## ATP synthase assembly factor FMC1, mitochondrial (FMC1) in Saccharomyces cerevisiae

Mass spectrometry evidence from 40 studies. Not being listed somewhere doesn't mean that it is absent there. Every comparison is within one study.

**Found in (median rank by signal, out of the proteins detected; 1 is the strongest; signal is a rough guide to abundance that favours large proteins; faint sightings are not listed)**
* cultured cells; #1800 of 3800 (34 studies, middle half 1400 to 2300)

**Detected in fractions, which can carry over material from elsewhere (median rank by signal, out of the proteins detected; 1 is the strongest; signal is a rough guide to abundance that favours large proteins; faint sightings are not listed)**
* cultured cells, mitochondria; #340 of 2700 (4 studies, 250 to 690)

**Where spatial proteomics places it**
* mitochondrion; yeast cells

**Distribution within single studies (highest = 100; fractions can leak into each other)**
* fractions of cultured cells: 3,000 g pellet 100, 1,000 g pellet 76, 6,000 g pellet 25

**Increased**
* desiccated and rehydrated soluble fraction vs total lysate [clarified lysate of Saccharomyces cerevisiae BY4742 cells from log-phase culture]: 1.5-fold (n=3)
* ethanol vs glucose as carbon source, wild type [Saccharomyces cerevisiae cells]: 1.7-fold (n=4)

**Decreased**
* nitrogen limitation (C/N 30) vs carbon limitation [Saccharomyces cerevisiae chemostat cultures at dilution rate 0.2 per hour]: 1.5-fold (n=2)
* nitrogen limitation (C/N 50) vs carbon limitation [Saccharomyces cerevisiae chemostat cultures at dilution rate 0.2 per hour]: 2.2-fold (n=2)
* nitrogen limitation (C/N 115) vs carbon limitation [Saccharomyces cerevisiae chemostat cultures at dilution rate 0.2 per hour]: 2.3-fold (n=2)
* 2 h recovery vs YPE growth, wild type [Saccharomyces cerevisiae cells]: 1.8-fold (n=3)